**Ifit1bl2 Interferon induced protein with tetratricopeptide repeats 1B like 2 in Mus musculus**

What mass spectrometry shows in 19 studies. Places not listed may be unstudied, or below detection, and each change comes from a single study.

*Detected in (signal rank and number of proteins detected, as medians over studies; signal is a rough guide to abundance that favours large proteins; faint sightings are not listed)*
femur  rank 260 of 6200 (1 study)
pelvis  rank 260 of 6100 (1 study)
forearm bone  rank 300 of 6400 (1 study)
calvaria  rank 270 of 4600 (1 study)
full-grown oocytes  rank 360 of 4200 (1 study)
mini-oocytes  rank 910 of 6000 (1 study)
small intestine  rank 380 of 730 (1 study)
oocytes and preimplantation embryos  rank 770 of 2600 (1 study)
morula  rank 940 of 3300 (1 study)
lung neutrophils  rank 1100 of 4000 (2 studies, 640 to 1500)
oocytes  rank 760 of 1800 (2 studies, 610 to 920)
intestine  rank 1600 of 6000 (4 studies, 580 to 2000)
synovial fluid cells  rank 1900 of 3100 (1 study)
blood myeloid cells  rank 2600 of 6000 (1 study)
ileum  rank 2800 of 6100 (1 study)
small intestine epithelium  rank 2900 of 4900 (1 study)

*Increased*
treated vs untreated, in distal colon of mice: 2.6x (n=8)
treated vs untreated, in ileum of mice: 2.1x (n=8)
postnatal day 5 vs day 2, in oocytes isolated from mouse ovaries: 4.7x (n=6)
postnatal day 10 vs day 5, in oocytes isolated from mouse ovaries: 1.9x (n=6)
postnatal day 15 vs day 10, in oocytes isolated from mouse ovaries: 2x (n=6)
postnatal day 21 vs day 15, in oocytes isolated from mouse ovaries: 1.5x (n=6)

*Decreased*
CCDC134 knockout vs control sgRen, in Hoxb8-immortalized myeloid progenitors from C57BL/6 mice differentiated into macrophages in culture: 5.9x (n=4)
4F mini-oocytes (day 21) vs in vivo fully grown oocytes, in oocyte-like cells (mini-oocytes) induced in culture from mouse embryonic stem cells vs fully grown oocytes collected from ovaries of mice: 3.5x (n=3)
8F mini-oocytes (day 21) vs in vivo fully grown oocytes, in oocyte-like cells (mini-oocytes) induced in culture from mouse embryonic stem cells vs fully grown oocytes collected from ovaries of mice: 3.5x (n=3)

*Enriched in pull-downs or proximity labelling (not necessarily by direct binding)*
5' triphosphate ssRNA vs 5' hydroxyl ssRNA, in nucleic acid affinity pull-downs from lysates of mouse RAW 264.7 macrophages: 2.5x (n=4)
5' cap ssRNA vs 5' hydroxyl ssRNA, in nucleic acid affinity pull-downs from lysates of mouse RAW 264.7 macrophages: 3.5x (n=4)
5' cap0 ssRNA vs 5' hydroxyl ssRNA, in nucleic acid affinity pull-downs from lysates of mouse RAW 264.7 macrophages: 3.1x (n=4)
5' triphosphate dsRNA vs 5' hydroxyl dsRNA, in nucleic acid affinity pull-downs from lysates of mouse RAW 264.7 macrophages: quantified only in dsRNA-PPP (n=4)
5' cap0 dsRNA vs 5' hydroxyl dsRNA, in nucleic acid affinity pull-downs from lysates of mouse RAW 264.7 macrophages: quantified only in dsRNA-CAP0 (n=4)